Positive-ion lipid species detected in the canine cancer cell line CML10C2

CML10C2 is a canine cancer cell line from a published veterinary tumour cell line panel. Washed pellets of one million cells, grown in RPMI 1640 with 10% fetal bovine serum, were extracted with methyl-tert-butyl ether and analysed by reversed-phase LC-MS in positive ion mode. The lipidome was collected to explore how fatty acyl unsaturation relates to sensitivity to ferroptosis.

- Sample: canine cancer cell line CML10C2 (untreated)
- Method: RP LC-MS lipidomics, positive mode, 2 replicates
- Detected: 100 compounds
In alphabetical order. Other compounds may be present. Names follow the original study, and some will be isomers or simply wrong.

CE 18:1; CE 20:1; CE 20:2; CE 22:1; CE 22:2; CE 22:6; CE 24:1; Cer 18:1;O/24:0; Cer 18:1;O2/16:0; Cer 18:1;O2/18:0; Cer 18:1;O2/22:0; Cer 18:1;O2/24:0.
Cer 18:1;O2/24:1; Cer 18:2;O2/16:0; Cer 18:2;O2/22:0: found in 1 of 2; Cer 18:2;O2/24:0; Coenzyme Q10; DG 14:0_16:0; DG 16:0_16:0; DG 16:0_16:1; DG 16:0_17:1; DG 16:0_18:0; DG 16:0_18:1; DG 16:0_20:3.
DG 16:0_20:4; DG 16:0_22:1; DG 16:1_21:0: found in 1 of 2; DG 17:2_18:0; DG 18:0_18:0; DG 18:0_18:1; DG 18:0_20:2; DG 18:0_20:4; DG 18:0_22:4: found in 1 of 2; DG 18:0_22:5: found in 1 of 2; DG 18:1_18:1; DG 18:1_18:2.
DG 18:1_19:1; DG 18:1_20:2; DG 18:1_20:4; DG 18:1_22:1; DG 18:1_22:6; HexCer 18:1;O2/16:0; HexCer 18:1;O2/22:0; HexCer 18:1;O2/23:0; HexCer 18:1;O2/24:0; HexCer 18:2;O2/16:0; SM 32:1;O2; SM 33:1;O2.
SM 34:1;O2; SM 34:1;O3; SM 34:2;O2; SM 35:1;O2; SM 36:1;O2; SM 36:2;O2; SM 38:1;O2; SM 38:2;O2; SM 40:1;O2; SM 41:1;O2; SM 42:1;O2; SM 42:2;O2.
SM 42:3;O2; SM 44:2;O2; ST 27:1;O; ST 27:2;O; TG 12:0_12:0_16:0; TG 12:0_14:0_16:0; TG 13:0_14:0_16:0; TG 14:0_14:0_16:0; TG 14:0_14:0_16:1; TG 14:0_15:0_16:0; TG 14:0_15:0_18:1; TG 14:0_15:0_18:4.
TG 14:0_16:0_16:0; TG 14:0_16:0_16:1; TG 14:0_16:0_18:1; TG 14:0_16:1_17:1; TG 15:0_16:0_16:0; TG 15:0_16:0_18:1; TG 16:0_16:0_16:0; TG 16:0_16:0_18:0; TG 16:0_16:0_18:1; TG 16:0_16:1_22:6; TG 16:0_17:0_18:0; TG 16:0_17:0_18:1.
TG 16:0_17:1_18:1; TG 16:0_18:0_18:0; TG 16:0_18:0_18:1; TG 16:0_18:0_20:0; TG 16:0_18:1_18:1; TG 16:0_18:1_22:0; TG 16:0_18:1_22:1; TG 16:0_18:1_22:6; TG 16:0_18:1_24:0; TG 16:0_18:1_24:1; TG 16:0_18:2_20:4; TG 18:0_18:0_18:1.
TG 18:0_18:1_18:1; TG 18:1_18:1_22:5; TG 18:1_18:1_22:6; TG 18:1_18:1_24:0.

The list includes cholesteryl esters, sphingomyelins, ceramides, hexosylceramides, diacylglycerols and triacylglycerols. Polyunsaturated species such as DG 18:0_22:5, DG 18:1_22:6 and TG 18:1_18:1_22:6 were detected.